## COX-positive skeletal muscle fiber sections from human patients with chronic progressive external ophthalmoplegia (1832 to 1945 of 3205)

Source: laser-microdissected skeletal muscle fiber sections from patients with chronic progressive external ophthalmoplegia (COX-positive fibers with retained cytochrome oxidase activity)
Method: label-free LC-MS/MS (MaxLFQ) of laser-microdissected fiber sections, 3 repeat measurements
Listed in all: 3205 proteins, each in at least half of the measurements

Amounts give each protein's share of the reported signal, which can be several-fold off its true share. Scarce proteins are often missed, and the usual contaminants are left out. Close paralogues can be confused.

{"rank": 1832, "gene": "MAIP1", "description": "m-AAA protease-interacting protein 1, mitochondrial", "abundance (ppm)": 3.2, "seen in": "2/3"}
{"rank": 1833, "gene": "CAD", "description": "Multifunctional protein CAD", "abundance (ppm)": 3.2, "seen in": "3/3"}
{"rank": 1834, "gene": "ARHGEF40", "description": "Rho guanine nucleotide exchange factor 40", "abundance (ppm)": 3.2, "seen in": "3/3"}
{"rank": 1835, "gene": "PBRM1", "description": "Protein polybromo-1", "abundance (ppm)": 3.2, "seen in": "2/3"}
{"rank": 1836, "gene": "C2orf49", "description": "Ashwin", "abundance (ppm)": 3.2, "seen in": "2/3"}
{"rank": 1837, "gene": "RAB2B", "description": "Ras-related protein Rab-2B", "abundance (ppm)": 3.2, "seen in": "2/3"}
{"rank": 1838, "gene": "DDX56", "description": "Probable ATP-dependent RNA helicase DDX56", "abundance (ppm)": 3.2, "seen in": "3/3"}
{"rank": 1839, "gene": "RO60", "description": "RNA-binding protein RO60", "abundance (ppm)": 3.2, "seen in": "3/3"}
{"rank": 1840, "gene": "PNP", "description": "Purine nucleoside phosphorylase", "abundance (ppm)": 3.2, "seen in": "3/3"}
{"rank": 1841, "gene": "FNBP1L", "description": "Formin-binding protein 1-like", "abundance (ppm)": 3.2, "seen in": "2/3"}
{"rank": 1842, "gene": "LMNB1", "description": "Lamin-B1", "abundance (ppm)": 3.2, "seen in": "3/3"}
{"rank": 1843, "gene": "TMOD1", "description": "Tropomodulin-1", "abundance (ppm)": 3.2, "seen in": "2/3"}
{"rank": 1844, "gene": "ZNF638", "description": "Zinc finger protein 638", "abundance (ppm)": 3.2, "seen in": "3/3"}
{"rank": 1845, "gene": "CASP8AP2", "description": "CASP8-associated protein 2", "abundance (ppm)": 3.2, "seen in": "2/3"}
{"rank": 1846, "gene": "AIMP2", "description": "Aminoacyl tRNA synthase complex-interacting multifunctional protein 2", "abundance (ppm)": 3.2, "seen in": "2/3"}
{"rank": 1847, "gene": "SLC16A3", "description": "Monocarboxylate transporter 4", "abundance (ppm)": 3.2, "seen in": "3/3"}
{"rank": 1848, "gene": "COG6", "description": "Conserved oligomeric Golgi complex subunit 6", "abundance (ppm)": 3.2, "seen in": "2/3"}
{"rank": 1849, "gene": "IRGQ", "description": "Immunity-related GTPase family Q protein", "abundance (ppm)": 3.2, "seen in": "2/3"}
{"rank": 1850, "gene": "PFDN5", "description": "Prefoldin subunit 5", "abundance (ppm)": 3.2, "seen in": "2/3"}
{"rank": 1851, "gene": "ANPEP", "description": "Aminopeptidase N", "abundance (ppm)": 3.2, "seen in": "3/3"}
{"rank": 1852, "gene": "TBL2", "description": "Transducin beta-like protein 2", "abundance (ppm)": 3.1, "seen in": "3/3"}
{"rank": 1853, "gene": "PPM1A", "description": "Protein phosphatase 1A", "abundance (ppm)": 3.1, "seen in": "3/3"}
{"rank": 1854, "gene": "UBAP1", "description": "Ubiquitin-associated protein 1", "abundance (ppm)": 3.1, "seen in": "2/3"}
{"rank": 1855, "gene": "TBC1D17", "description": "TBC1 domain family member 17", "abundance (ppm)": 3.1, "seen in": "2/3"}
{"rank": 1856, "gene": "SMC2", "description": "Structural maintenance of chromosomes protein 2", "abundance (ppm)": 3.1, "seen in": "3/3"}
{"rank": 1857, "gene": "CAPZA1", "description": "F-actin-capping protein subunit alpha-1", "abundance (ppm)": 3.1, "seen in": "3/3"}
{"rank": 1858, "gene": "NUBP2", "description": "Cytosolic Fe-S cluster assembly factor NUBP2", "abundance (ppm)": 3.1, "seen in": "2/3"}
{"rank": 1859, "gene": "RARRES2", "description": "Retinoic acid receptor responder protein 2", "abundance (ppm)": 3.1, "seen in": "2/3"}
{"rank": 1860, "gene": "COLGALT1", "description": "Procollagen galactosyltransferase 1", "abundance (ppm)": 3.1, "seen in": "2/3"}
{"rank": 1861, "gene": "CCDC22", "description": "Coiled-coil domain-containing protein 22", "abundance (ppm)": 3.1, "seen in": "3/3"}
{"rank": 1862, "gene": "FYCO1", "description": "FYVE and coiled-coil domain-containing protein 1", "abundance (ppm)": 3.1, "seen in": "3/3"}
{"rank": 1863, "gene": "DNAJC11", "description": "DnaJ homolog subfamily C member 11", "abundance (ppm)": 3.1, "seen in": "2/3"}
{"rank": 1864, "gene": "TRMT2A", "description": "tRNA (uracil-5-)-methyltransferase homolog A", "abundance (ppm)": 3.1, "seen in": "2/3"}
{"rank": 1865, "gene": "CWC27", "description": "Spliceosome-associated protein CWC27 homolog", "abundance (ppm)": 3.1, "seen in": "2/3"}
{"rank": 1866, "gene": "KNG1", "description": "Kininogen-1", "abundance (ppm)": 3.1, "seen in": "3/3"}
{"rank": 1867, "gene": "CNP", "description": "2',3'-cyclic-nucleotide 3'-phosphodiesterase", "abundance (ppm)": 3.1, "seen in": "2/3"}
{"rank": 1868, "gene": "CPD", "description": "Carboxypeptidase D", "abundance (ppm)": 3.1, "seen in": "2/3"}
{"rank": 1869, "gene": "FAAP100", "description": "Fanconi anemia core complex-associated protein 100", "abundance (ppm)": 3.1, "seen in": "2/3"}
{"rank": 1870, "gene": "DAP3", "description": "Small ribosomal subunit protein mS29", "abundance (ppm)": 3.1, "seen in": "3/3"}
{"rank": 1871, "gene": "ALOX15B", "description": "Polyunsaturated fatty acid lipoxygenase ALOX15B", "abundance (ppm)": 3.1, "seen in": "2/3"}
{"rank": 1872, "gene": "PEPD", "description": "Xaa-Pro dipeptidase", "abundance (ppm)": 3.1, "seen in": "3/3"}
{"rank": 1873, "gene": "HERC4", "description": "Probable E3 ubiquitin-protein ligase HERC4", "abundance (ppm)": 3.1, "seen in": "3/3"}
{"rank": 1874, "gene": "MYO18B", "description": "Unconventional myosin-XVIIIb", "abundance (ppm)": 3.1, "seen in": "3/3"}
{"rank": 1875, "gene": "TNS2", "description": "Tensin-2", "abundance (ppm)": 3.1, "seen in": "3/3"}
{"rank": 1876, "gene": "PDCD10", "description": "Programmed cell death protein 10", "abundance (ppm)": 3, "seen in": "3/3"}
{"rank": 1877, "gene": "SLC6A9", "description": "Sodium- and chloride-dependent glycine transporter 1", "abundance (ppm)": 3, "seen in": "2/3"}
{"rank": 1878, "gene": "IDE", "description": "Insulin-degrading enzyme", "abundance (ppm)": 3, "seen in": "2/3"}
{"rank": 1879, "gene": "EIF6", "description": "Eukaryotic translation initiation factor 6", "abundance (ppm)": 3, "seen in": "2/3"}
{"rank": 1880, "gene": "CD2AP", "description": "CD2-associated protein", "abundance (ppm)": 3, "seen in": "2/3"}
{"rank": 1881, "gene": "SEPHS1", "description": "Selenide, water dikinase 1", "abundance (ppm)": 3, "seen in": "3/3"}
{"rank": 1882, "gene": "CCDC80", "description": "Coiled-coil domain-containing protein 80", "abundance (ppm)": 3, "seen in": "3/3"}
{"rank": 1883, "gene": "IRF2BP1", "description": "Interferon regulatory factor 2-binding protein 1", "abundance (ppm)": 3, "seen in": "2/3"}
{"rank": 1884, "gene": "DOT1L", "description": "Histone-lysine N-methyltransferase, H3 lysine-79 specific", "abundance (ppm)": 3, "seen in": "2/3"}
{"rank": 1885, "gene": "MRPL21", "description": "Large ribosomal subunit protein bL21m", "abundance (ppm)": 3, "seen in": "2/3"}
{"rank": 1886, "gene": "ACTR10", "description": "Actin-related protein 10", "abundance (ppm)": 3, "seen in": "2/3"}
{"rank": 1887, "gene": "MYH8", "description": "Myosin-8", "abundance (ppm)": 3, "seen in": "3/3"}
{"rank": 1888, "gene": "ATXN10", "description": "Ataxin-10", "abundance (ppm)": 3, "seen in": "2/3"}
{"rank": 1889, "gene": "SLIRP", "description": "SRA stem-loop-interacting RNA-binding protein, mitochondrial", "abundance (ppm)": 3, "seen in": "2/3"}
{"rank": 1890, "gene": "EYA4", "description": "Protein phosphatase EYA4", "abundance (ppm)": 3, "seen in": "2/3"}
{"rank": 1891, "gene": "TRIM27", "description": "Zinc finger protein RFP", "abundance (ppm)": 3, "seen in": "2/3"}
{"rank": 1892, "gene": "APOL2", "description": "Apolipoprotein L2", "abundance (ppm)": 3, "seen in": "3/3"}
{"rank": 1893, "gene": "XRN2", "description": "5'-3' exoribonuclease 2", "abundance (ppm)": 3, "seen in": "3/3"}
{"rank": 1894, "gene": "MEF2D", "description": "Myocyte-specific enhancer factor 2D", "abundance (ppm)": 3, "seen in": "2/3"}
{"rank": 1895, "gene": "NOMO1", "description": "BOS complex subunit NOMO1", "abundance (ppm)": 3, "seen in": "2/3"}
{"rank": 1896, "gene": "AARSD1", "description": "Alanyl-tRNA editing protein Aarsd1", "abundance (ppm)": 3, "seen in": "3/3"}
{"rank": 1897, "gene": "PTGR2", "description": "Prostaglandin reductase 2", "abundance (ppm)": 3, "seen in": "2/3"}
{"rank": 1898, "gene": "MYO1D", "description": "Unconventional myosin-Id", "abundance (ppm)": 3, "seen in": "2/3"}
{"rank": 1899, "gene": "IGHMBP2", "description": "DNA-binding protein SMUBP-2", "abundance (ppm)": 3, "seen in": "3/3"}
{"rank": 1900, "gene": "ARL8A", "description": "ADP-ribosylation factor-like protein 8A", "abundance (ppm)": 3, "seen in": "2/3"}
{"rank": 1901, "gene": "ANKH", "description": "Mineralization regulator ANKH", "abundance (ppm)": 3, "seen in": "2/3"}
{"rank": 1902, "gene": "KNOP1", "description": "Lysine-rich nucleolar protein 1", "abundance (ppm)": 3, "seen in": "2/3"}
{"rank": 1903, "gene": "HYI", "description": "Putative hydroxypyruvate isomerase", "abundance (ppm)": 3, "seen in": "2/3"}
{"rank": 1904, "gene": "RIPOR1", "description": "Rho family-interacting cell polarization regulator 1", "abundance (ppm)": 3, "seen in": "2/3"}
{"rank": 1905, "gene": "MED16", "description": "Mediator of RNA polymerase II transcription subunit 16", "abundance (ppm)": 2.9, "seen in": "2/3"}
{"rank": 1906, "gene": "RANBP9", "description": "Ran-binding protein 9", "abundance (ppm)": 2.9, "seen in": "2/3"}
{"rank": 1907, "gene": "CUTA", "description": "Protein CutA", "abundance (ppm)": 2.9, "seen in": "2/3"}
{"rank": 1908, "gene": "MPDZ", "description": "Multiple PDZ domain protein", "abundance (ppm)": 2.9, "seen in": "3/3"}
{"rank": 1909, "gene": "CRNKL1", "description": "Crooked neck-like protein 1", "abundance (ppm)": 2.9, "seen in": "2/3"}
{"rank": 1910, "gene": "ZNF691", "description": "Zinc finger protein 691", "abundance (ppm)": 2.9, "seen in": "3/3"}
{"rank": 1911, "gene": "AP2B1", "description": "AP-2 complex subunit beta", "abundance (ppm)": 2.9, "seen in": "3/3"}
{"rank": 1912, "gene": "IRAK1", "description": "Interleukin-1 receptor-associated kinase 1", "abundance (ppm)": 2.9, "seen in": "3/3"}
{"rank": 1913, "gene": "TOMM34", "description": "Mitochondrial import receptor subunit TOM34", "abundance (ppm)": 2.9, "seen in": "2/3"}
{"rank": 1914, "gene": "HNRNPA3", "description": "Heterogeneous nuclear ribonucleoprotein A3", "abundance (ppm)": 2.9, "seen in": "3/3"}
{"rank": 1915, "gene": "MED24", "description": "Mediator of RNA polymerase II transcription subunit 24", "abundance (ppm)": 2.9, "seen in": "2/3"}
{"rank": 1916, "gene": "SLC12A4", "description": "Solute carrier family 12 member 4", "abundance (ppm)": 2.9, "seen in": "3/3"}
{"rank": 1917, "gene": "GAA", "description": "Lysosomal alpha-glucosidase", "abundance (ppm)": 2.9, "seen in": "2/3"}
{"rank": 1918, "gene": "UXT", "description": "Protein UXT", "abundance (ppm)": 2.9, "seen in": "2/3"}
{"rank": 1919, "gene": "DNAJC16", "description": "DnaJ homolog subfamily C member 16", "abundance (ppm)": 2.9, "seen in": "2/3"}
{"rank": 1920, "gene": "CCDC51", "description": "Mitochondrial potassium channel", "abundance (ppm)": 2.9, "seen in": "3/3"}
{"rank": 1921, "gene": "FKBP9", "description": "Peptidyl-prolyl cis-trans isomerase FKBP9", "abundance (ppm)": 2.9, "seen in": "3/3"}
{"rank": 1922, "gene": "PFKL", "description": "ATP-dependent 6-phosphofructokinase, liver type", "abundance (ppm)": 2.9, "seen in": "3/3"}
{"rank": 1923, "gene": "CDK6", "description": "Cyclin-dependent kinase 6", "abundance (ppm)": 2.9, "seen in": "3/3"}
{"rank": 1924, "gene": "APMAP", "description": "Adipocyte plasma membrane-associated protein", "abundance (ppm)": 2.9, "seen in": "3/3"}
{"rank": 1925, "gene": "PAFAH1B3", "description": "Platelet-activating factor acetylhydrolase IB subunit alpha1", "abundance (ppm)": 2.9, "seen in": "3/3"}
{"rank": 1926, "gene": "ALG13", "description": "UDP-N-acetylglucosamine transferase subunit ALG13", "abundance (ppm)": 2.9, "seen in": "2/3"}
{"rank": 1927, "gene": "ECE1", "description": "Endothelin-converting enzyme 1", "abundance (ppm)": 2.9, "seen in": "3/3"}
{"rank": 1928, "gene": "SGPL1", "description": "Sphingosine-1-phosphate lyase 1", "abundance (ppm)": 2.9, "seen in": "2/3"}
{"rank": 1929, "gene": "MMUT", "description": "Methylmalonyl-CoA mutase, mitochondrial", "abundance (ppm)": 2.9, "seen in": "3/3"}
{"rank": 1930, "gene": "EML2", "description": "Echinoderm microtubule-associated protein-like 2", "abundance (ppm)": 2.9, "seen in": "3/3"}
{"rank": 1931, "gene": "EMC1", "description": "ER membrane protein complex subunit 1", "abundance (ppm)": 2.9, "seen in": "3/3"}
{"rank": 1932, "gene": "MYO9B", "description": "Unconventional myosin-IXb", "abundance (ppm)": 2.9, "seen in": "2/3"}
{"rank": 1933, "gene": "MRPS23", "description": "Small ribosomal subunit protein mS23", "abundance (ppm)": 2.9, "seen in": "3/3"}
{"rank": 1934, "gene": "COPS8", "description": "COP9 signalosome complex subunit 8", "abundance (ppm)": 2.8, "seen in": "2/3"}
{"rank": 1935, "gene": "DHX8", "description": "ATP-dependent RNA helicase DHX8", "abundance (ppm)": 2.8, "seen in": "3/3"}
{"rank": 1936, "gene": "MARCKS", "description": "Myristoylated alanine-rich C-kinase substrate", "abundance (ppm)": 2.8, "seen in": "3/3"}
{"rank": 1937, "gene": "BMS1", "description": "Ribosome biogenesis protein BMS1 homolog", "abundance (ppm)": 2.8, "seen in": "2/3"}
{"rank": 1938, "gene": "PARP4", "description": "Protein mono-ADP-ribosyltransferase PARP4", "abundance (ppm)": 2.8, "seen in": "2/3"}
{"rank": 1939, "gene": "FDPS", "description": "Farnesyl pyrophosphate synthase", "abundance (ppm)": 2.8, "seen in": "3/3"}
{"rank": 1940, "gene": "VPS13D", "description": "Intermembrane lipid transfer protein VPS13D", "abundance (ppm)": 2.8, "seen in": "3/3"}
{"rank": 1941, "gene": "XRN1", "description": "5'-3' exoribonuclease 1", "abundance (ppm)": 2.8, "seen in": "3/3"}
{"rank": 1942, "gene": "ACSF3", "description": "Malonate--CoA ligase ACSF3, mitochondrial", "abundance (ppm)": 2.8, "seen in": "3/3"}
{"rank": 1943, "gene": "HMBS", "description": "Porphobilinogen deaminase", "abundance (ppm)": 2.8, "seen in": "2/3"}
{"rank": 1944, "gene": "SON", "description": "Protein SON", "abundance (ppm)": 2.8, "seen in": "2/3"}
{"rank": 1945, "gene": "ARMC1", "description": "Armadillo repeat-containing protein 1", "abundance (ppm)": 2.8, "seen in": "2/3"}